# PRMT7 Protein arginine N-methyltransferase 7 in Homo sapiens

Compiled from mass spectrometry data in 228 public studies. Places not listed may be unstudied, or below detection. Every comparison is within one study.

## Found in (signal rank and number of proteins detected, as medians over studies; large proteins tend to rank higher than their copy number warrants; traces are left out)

* trophectoderm-like cells	rank 1400 of 8600 (1 study)
* SW1463 cells	rank 1400 of 8600 (1 study)
* BE(2)-C cells	rank 1600 of 7400 (1 study)
* LM2 cells	rank 2700 of 7400 (1 study)
* hESC-derived organoids	rank 2700 of 7200 (1 study)
* SiHa cells (Homo sapiens with Human papillomavirus type 16)	rank 2000 of 3900 (1 study)
* IMR-90 cells	rank 2800 of 7500 (1 study)
* iPSC-derived retinal pigment epithelium	rank 2800 of 7600 (1 study)
* TEX cells	rank 2700 of 6800 (1 study)
* MM.1S cells	rank 2800 of 7000 (3 studies, 2100 to 5100)
* OV81.2 cells	rank 2900 of 7200 (1 study)
* bone marrow mesenchymal stem cells	rank 3000 of 7100 (1 study)
* T cells	rank 2400 of 4400 (1 study)
* BLM cells	rank 3200 of 7700 (1 study)
* SW620 cells	rank 3000 of 6800 (3 studies, 2600 to 4000)
* SK-MEL-28 cells	rank 3900 of 11000 (1 study)
* LS1034 cells	rank 3300 of 7900 (1 study)
* giant cell tumor of bone cells	rank 3300 of 7000 (1 study)
* 1321N1 cells	rank 4100 of 11000 (1 study)
* colorectal cancer organoids	rank 3200 of 6200 (1 study)
* osteosarcoma cells	rank 3400 of 7100 (1 study)
* Merkel cell carcinoma xenograft tumor (Homo sapiens with Mus musculus)	rank 4200 of 11000 (1 study)
* U-87 MG cells	rank 3500 of 7400 (1 study)
* AMO-1 cells	rank 3000 of 5300 (1 study)
* LS180 cells	rank 4300 of 11000 (1 study)
* H460 cells	rank 3300 of 6500 (1 study)
* K562 cells	rank 3500 of 7000 (14 studies, middle half 3300 to 3600)
* melanoma	rank 3600 of 7400 (2 studies, 2600 to 4600)
* SK-MEL-147 cells	rank 3700 of 8000 (1 study)
* mammary epithelial and breast cancer cell lines	rank 2800 of 4300 (1 study)
* HMC3 cells	rank 3800 of 8200 (1 study)
* OECM-1 cells	rank 3500 of 6700 (1 study)
* HL-60 cells	rank 3300 of 5900 (1 study)
* THP-1 cells	rank 3200 of 5300 (2 studies, 2200 to 4200)
* cultured adipocytes	rank 3400 of 6000 (1 study)
* RKO cells	rank 3700 of 7100 (4 studies, 3200 to 4600)
* LM3 cells	rank 3200 of 5300 (1 study)
* NCI-H2030 cells	rank 3900 of 7900 (1 study)
* SCaBER cells	rank 3300 of 5400 (1 study)
* OCI-AML3 cells	rank 2900 of 4300 (1 study)
* patient-derived tumoroids	rank 3700 of 6600 (1 study)
* MDA-MB-468 cells	rank 4700 of 11000 (1 study)
* PANC-1 cells	rank 4100 of 8200 (2 studies, 3800 to 4400)
* induced pluripotent stem cells	rank 4000 of 7900 (10 studies, middle half 2600 to 4700)
* SW480 cells	rank 4000 of 7900 (3 studies, 3500 to 4500)
* LNCaP cells	rank 3600 of 6300 (3 studies, 3100 to 5600)
* osteoblasts	rank 3800 of 7100 (1 study)
* foreskin fibroblasts	rank 4300 of 9000 (1 study)
* HaCaT cells	rank 4300 of 9000 (2 studies, 3600 to 5100)
* DU145 cells	rank 3600 of 6200 (2 studies, 3100 to 4100)
* H1299 cells	rank 4000 of 7500 (2 studies, 3200 to 4700)
* 293T cells (Homo sapiens with Severe acute respiratory syndrome coronavirus 2)	rank 4000 of 7600 (1 study)
* NT2-D1 cells	rank 3200 of 4800 (1 study)
* LP-1 cells	rank 4200 of 8100 (1 study)
* Jurkat cells	rank 3900 of 7100 (10 studies, middle half 2800 to 4000)
* Caco-2 cells	rank 3900 of 7100 (2 studies, 3200 to 4500)
* tumor pericytes	rank 3500 of 5600 (1 study)
* OVCAR-8 cells	rank 3800 of 6600 (1 study)
* lymphoma cell lines	rank 4400 of 9100 (1 study)
* Huh7 cells (Homo sapiens with Severe acute respiratory syndrome coronavirus 2)	rank 4100 of 7600 (1 study)
* 22Rv1 cells	rank 3700 of 6200 (2 studies, 2600 to 4800)
* NCI-H1975 cells	rank 4200 of 7900 (1 study)
* Flp-In 293 cells	rank 4100 of 7700 (1 study)
* iPSC-derived myoblasts	rank 3600 of 5700 (1 study)
* T47D cells	rank 3900 of 6900 (1 study)
* 293T cells	rank 4100 of 7600 (1 study)
* WM239A cells	rank 4000 of 7200 (1 study)
* Huh7 cells	rank 4200 of 7900 (6 studies, 800 to 5700)
* HAP1 cells	rank 4000 of 7200 (7 studies, 2300 to 4400)
* HUVEC-CS cells	rank 3700 of 5900 (1 study)
* skeletal muscle	rank 3400 of 5100 (1 study)
* A431 cells	rank 4300 of 7900 (1 study)
* U937 cells	rank 3500 of 5400 (4 studies, 2900 to 4500)
* cancer cell lines	rank 4000 of 6900 (2 studies, 3900 to 4100)
* A549-ACE2 cells	rank 3800 of 6000 (2 studies, 3600 to 3900)
* LNCaP AI cells	rank 4000 of 6700 (1 study)
* umbilical vein endothelial cells	rank 3900 of 6500 (1 study)
* Ramos cells	rank 4000 of 6700 (2 studies, 3500 to 4500)
* HCT-15 cells	rank 3600 of 5400 (1 study)
* SEM cells	rank 4500 of 8100 (1 study)
* LPS141 cells	rank 4500 of 8200 (1 study)
* MV4-11 cells	rank 4600 of 8400 (2 studies, 3900 to 5200)
* HEK293T cells (Homo sapiens with Severe acute respiratory syndrome coronavirus 2)	rank 3600 of 5200 (1 study)
* A549-ACE2 cells (Homo sapiens with Severe acute respiratory syndrome coronavirus 2)	rank 3900 of 6000 (2 studies, 3800 to 4000)
* T-REx-293 cells	rank 4700 of 8900 (1 study)
* DLD-1 cells	rank 4800 of 9300 (2 studies, 4600 to 5100)
* MDA-MB-231 cells	rank 4200 of 7000 (9 studies, middle half 3600 to 4700)
* dermal fibroblasts	rank 4300 of 7100 (2 studies, 3500 to 5000)
* iPSC-derived midbrain progenitor cells	rank 4100 of 6700 (1 study)
* U2OS cells	rank 4400 of 7600 (5 studies, 2800 to 4800)
* GSC456 glioblastoma stem cells	rank 4300 of 7000 (1 study)
* NALM-6 cells	rank 4600 of 8100 (1 study)
* MCF-7 cells	rank 4400 of 7400 (9 studies, middle half 3900 to 5200)
* Caco-2 cells (Homo sapiens with Severe acute respiratory syndrome coronavirus 2)	rank 4400 of 7400 (1 study)
* GAMG cells	rank 4400 of 7400 (1 study)
* AML cells	rank 4200 of 6600 (1 study)
* A549 cells	rank 4600 of 8000 (10 studies, middle half 4300 to 5000)
* SK-MEL-2 cells	rank 4100 of 6600 (1 study)
* 2-cell embryo	rank 4000 of 6100 (1 study)
* T24 cells	rank 4500 of 7700 (2 studies, 3700 to 5300)
* EGI-1 cells	rank 3900 of 5800 (1 study)
* HEK293T cells	rank 4400 of 7300 (14 studies, middle half 3300 to 4800)
* SNU-C5 cells (Homo sapiens with Escherichia coli)	rank 4900 of 9100 (1 study)
* A549-ACE2 cells (Homo sapiens with Severe acute respiratory syndrome-related coronavirus)	rank 3900 of 5700 (1 study)
* A-498 cells	rank 4500 of 7400 (1 study)
* HCT116 cells	rank 4600 of 7800 (7 studies, 3200 to 5600)
* A375 cells	rank 4800 of 8500 (2 studies, 4700 to 5000)
* jejunal enteroids	rank 4300 of 6700 (1 study)
* OCI-AML2 cells	rank 4100 of 6100 (1 study)
* PC-3 cells	rank 4600 of 7500 (1 study)
* HEK293 cells	rank 4500 of 7200 (19 studies, middle half 4000 to 5000)
* HT-1080 cells	rank 5000 of 8900 (1 study)
* SK-N-BE(2) cells	rank 4600 of 7600 (1 study)
* A673 cells	rank 4200 of 6300 (1 study)
* DAOY cells	rank 4500 of 7000 (1 study)
* SNU-C5 cells	rank 4700 of 8000 (1 study)
* kidney	rank 4300 of 6400 (1 study)
* cancer-associated fibroblasts	rank 4300 of 6400 (1 study)
* cultured breast cell line	rank 4500 of 6900 (1 study)
* embryonic stem cells	rank 5200 of 9300 (2 studies, 4000 to 6400)
* HepG2 cells	rank 4900 of 8200 (4 studies, 1400 to 5100)
* BT-549 cells	rank 4700 of 7200 (2 studies, 4500 to 4900)
* QBI-293 cells	rank 4600 of 7000 (1 study)
* MCF10A cells	rank 5100 of 8400 (2 studies, 4600 to 5600)
* iPSC-derived neuronal cells	rank 4900 of 7600 (1 study)
* OPM-2 cells	rank 5100 of 8100 (1 study)
* T-ALL cells	rank 4900 of 7500 (1 study)
* MEL202 R625G-DEG cells	rank 5100 of 7900 (1 study)
* embryoid bodies	rank 5600 of 9500 (1 study)
* NCI-H1568 cells	rank 4800 of 7200 (1 study)
* kidney tubular epithelial cells	rank 5600 of 9200 (1 study)
* induced neurons	rank 5500 of 8700 (2 studies, 5300 to 5600)
* Calu-3 cells (Homo sapiens with Severe acute respiratory syndrome coronavirus 2)	rank 5100 of 7400 (1 study)
* OCI-Ly1 cells	rank 5300 of 7900 (1 study)
* cultured cancer cells	rank 5400 of 8300 (1 study)
* SH-SY5Y cells	rank 5600 of 8900 (4 studies, 2400 to 6200)
* KBM-7 cells	rank 5200 of 7500 (1 study)
* prostate cancer cells	rank 6000 of 9600 (1 study)
* JJN-3 cells	rank 5700 of 8400 (1 study)
* Flp-In T-REx 293 cells	rank 5700 of 8300 (1 study)
* HEK293 Flp-In cells	rank 5800 of 8400 (1 study)
* BT-20 cells	rank 5700 of 8100 (1 study)
* iPSC-derived cardiomyocytes	rank 7200 of 11000 (1 study)

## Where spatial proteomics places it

* cytosol	U2OS cells, Flp-In 293 cells, HEK293 cells, SGBS preadipocytes

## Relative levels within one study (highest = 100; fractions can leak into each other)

* K562 cells 100, BLM cells 98, SK-MEL-147 cells 72, SK-MEL-2 cells 70, down to MCF7 cells 34
* fractions of neural stem cells: cytosol 100, whole 97, nucleus 42
* K562 cells 100, NOMO-1 cells 74, MOLM-16 cells 30

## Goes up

* EBV infection (4 days) vs uninfected [primary B cells isolated from human peripheral blood and cultured]: 3.1-fold (n=3)
* EBV infection (7 days) vs uninfected [primary B cells isolated from human peripheral blood and cultured]: 2.5-fold (n=3)
* EBV infection (14 days) vs uninfected [primary B cells isolated from human peripheral blood and cultured]: 2.2-fold (n=3)
* MG132 vs DMSO in cysteine-free medium [human HEK293T cells]: 2.3-fold (n=4)
* cisplatin-resistant vs cisplatin-sensitive [human MDA-MB-231 triple-negative breast cancer cells]: 1.7-fold (n=3)
* enlarged cells vs contact-inhibited cells, both in palbociclib for 6 days [human RPE1 cells arrested in G1 with palbociclib]: 1.4-fold (n=3)
* SW620 vs SW480 cells [human SW620 colorectal adenocarcinoma cells vs human SW480 colorectal adenocarcinoma cells]: 1.4-fold (n=3)

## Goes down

* 3D culture vs 2D adherent culture, control shGFP cells [human A673 Ewing sarcoma cells]: 1.3-fold (n=3)
* interferon gamma (600 ng/ml, 48 h) vs DMSO vehicle control [colorectal cancer patient-derived organoid cells expanded in culture]: 1.7-fold (n=3)
* cortical organoids (IDMA medium) vs undifferentiated iPSCs [10-week cortical organoids differentiated from human induced pluripotent stem cells vs human induced pluripotent stem cells (UCLiOO017-A-1 line)]: 4.8-fold (n=3)
* cortical organoids (BrainPhys medium) vs undifferentiated iPSCs [10-week cortical organoids differentiated from human induced pluripotent stem cells vs human induced pluripotent stem cells (UCLiOO017-A-1 line)]: 8.1-fold (n=3)
* 14 days of differentiation (PBS) vs undifferentiated [human neural stem cells differentiated in culture for 14 days vs human neural stem cells in culture]: 1.7-fold (n=3)
* doxycycline-induced EWSR1-FLI1 knockdown vs untreated [human EW-22 Ewing sarcoma cells with doxycycline-inducible EWSR1-FLI1 shRNA]: 1.6-fold (n=3)
* YRDC knockdown vs control knockdown, both in high threonine medium [human GSC456 glioblastoma stem cells]: 1.4-fold (n=4)
* hypoxia (1% O2, 1 week) vs normoxia (21% O2) [human HEK293 wild-type cells]: 1.7-fold (n=3)
* venetoclax-azacitidine resistant subline vs parental [human HL-60 acute myeloid leukemia cells]: 2.7-fold (n=4)
* PHD2 and GSTP1 double knockout vs control [human HT29 colorectal cancer cells]: 1.9-fold (n=3)
* DMAG-17 (3 days) vs untreated [proliferative early-passage human IMR90 lung fibroblasts]: 1.5-fold (n=3)
* induced hepatocytes vs iPSCs, both control [induced hepatocytes differentiated from human iPSCs in culture vs human induced pluripotent stem cells]: quantified only in iPSC control (n=5)
* Ngn2-induced neurons (18 days) vs hiPSCs [human hiPSC-derived Ngn2-induced neurons vs human hiPSCs]: 4.6-fold (n=2)
* day 2 vs day 0 of neuronal differentiation [H9 human embryonic stem cells differentiating into induced neurons by NGN2 induction]: 1.3-fold (n=2)
* day 4 vs day 0 of neuronal differentiation [H9 human embryonic stem cells differentiating into induced neurons by NGN2 induction]: 1.7-fold (n=2)
* day 6 vs day 0 of neuronal differentiation [H9 human embryonic stem cells differentiating into induced neurons by NGN2 induction]: 1.6-fold (n=2)
* day 8 vs day 0 of neuronal differentiation [H9 human embryonic stem cells differentiating into induced neurons by NGN2 induction]: 1.3-fold (n=2); this study has 2 more such comparisons
* day 17 of differentiation vs day 0 [human induced pluripotent stem cells differentiated into keratinocytes in culture]: 1.9-fold (n=5)
* day 3 of neuronal differentiation vs undifferentiated iPSCs [human KOLF2.1J iPSCs differentiated into neurons in culture]: 1.8-fold (n=5)
* day 7 of neuronal differentiation vs undifferentiated iPSCs [human KOLF2.1J iPSCs differentiated into neurons in culture]: 2.9-fold (n=5)
* day 10 of neuronal differentiation vs undifferentiated iPSCs [human KOLF2.1J iPSCs differentiated into neurons in culture]: 2.1-fold (n=5)
* day 14 of neuronal differentiation vs undifferentiated iPSCs [human KOLF2.1J iPSCs differentiated into neurons in culture]: 2.5-fold (n=5); this study has 2 more such comparisons
* day 4 of differentiation vs day 0 iPSCs [human Ff-I01 iPSCs differentiated into hepatocyte-like cells in 2D culture]: 1.5-fold (n=2)
* day 7 of differentiation vs day 0 iPSCs [human Ff-I01 iPSCs differentiated into hepatocyte-like cells in 2D culture]: 1.9-fold (n=3)
* day 9 of differentiation vs day 0 iPSCs [human Ff-I01 iPSCs differentiated into hepatocyte-like cells in 2D culture]: 2-fold (n=3)
* day 11 of differentiation vs day 0 iPSCs [human Ff-I01 iPSCs differentiated into hepatocyte-like cells in 2D culture]: 2.6-fold (n=3); this study has 3 more such comparisons
* apical-out suspension culture vs Matrigel culture, both in differentiation medium for 6 days [human jejunal enteroids derived from adult stem cells]: 4.8-fold (n=4)
* compound T (48 h) vs DMSO [human LNCaP cells]: 1.6-fold (n=3)
* palbociclib (7 days) vs DMSO, in serum-containing medium [human MDA-MB-231 breast cancer cells]: 1.4-fold (n=2)
* palbociclib (7 days) vs DMSO [serum-free culture medium of human MDA-MB-231 breast cancer cells]: 1.4-fold (n=3)
* radioresistant vs parental (radiosensitive) [human MDA-MB-231 triple-negative breast cancer cells]: 2.1-fold (n=3)
* JPH203 vs untreated [human MIA PaCa-2 pancreatic cancer cells]: 1.4-fold (n=3)
* dexamethasone vs solvent control [human MM1.S multiple myeloma cells]: 1.6-fold (n=4)
* day 59 duct-like organoids vs day 13 pancreatic progenitors [pancreatic cells differentiated in vitro from human embryonic stem cell line HUES8]: 1.4-fold (n=3)
* compound T (48 h) vs DMSO [human PC3 cells]: 1.6-fold (n=3)
* day 3 vs day 0 of neuronal induction, 2D culture [human ReNcell neural stem cells differentiated into neurons]: 1.6-fold (n=2)
* 10 µM TBBPA vs DMSO (4 days) [in vitro differentiated human SGBS adipocytes]: 1.8-fold (n=4)
* 10 µM TCBPA vs DMSO (4 days) [in vitro differentiated human SGBS adipocytes]: 1.7-fold (n=4)
* 10 µM TBBPA vs DMSO (8 days) [in vitro differentiated human SGBS adipocytes]: 2.6-fold (n=4)
* 10 µM TCBPA vs DMSO (8 days) [in vitro differentiated human SGBS adipocytes]: 2-fold (n=4)
* 10 µM TCBPS vs DMSO (8 days) [in vitro differentiated human SGBS adipocytes]: 1.5-fold (n=4)
* differentiation for 10 days vs undifferentiated, wild type [human SH-SY5Y neuroblastoma cells]: 1.6-fold (n=3)
* PMA-differentiated M0 macrophages vs undifferentiated THP-1 monocytes [PMA-differentiated human THP-1 macrophages vs human THP-1 cells]: 1.6-fold (n=3)
* temozolomide for 6 days vs untreated [human U251 glioblastoma cells under continuous temozolomide treatment]: 2.2-fold (n=5)
* temozolomide for 10 days vs untreated [human U251 glioblastoma cells under continuous temozolomide treatment]: 1.6-fold (n=5)
* TBXT-inhibiting DARPin D4 vs control DARPin E3_5, both with non-targeting sgRNA [human UM-Chor1 chordoma cells expressing Cas9]: 1.7-fold (n=3)
* 100 mM ethanol for 48 h vs untreated [human VL-17A cells (HepG2 derivative overexpressing alcohol dehydrogenase and CYP2E1)]: 1.6-fold (n=5)

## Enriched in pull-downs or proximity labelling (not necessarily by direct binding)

* BirA*-FLAG-HDLBP induced (doxycycline) vs uninduced, both with biotin [streptavidin pull-downs of biotinylated proteins from human HEK293 Flp-In T-REx cells carrying BirA*-FLAG-HDLBP]: quantified only in HDLBP BioID (n=2)
* BioID2-LRRK2 pull-down vs BioID2 tag alone [BioID2 streptavidin pull-downs from human HEK293T cells]: 8.7-fold (n=9)

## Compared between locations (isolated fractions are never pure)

* cultured fibroblasts vs cultured keratinocytes [Homo sapiens]: 5.3-fold higher (n=5)
* hiPS cells vs HEK293 cells, both carrying inducible KRAB-dCas9 [Homo sapiens]: 7-fold lower (n=3)
* nucleus vs whole cell input [human neural stem cells]: 2-fold lower (n=4)
* nucleus vs cytosol [human neural stem cells]: 2.4-fold lower (n=4)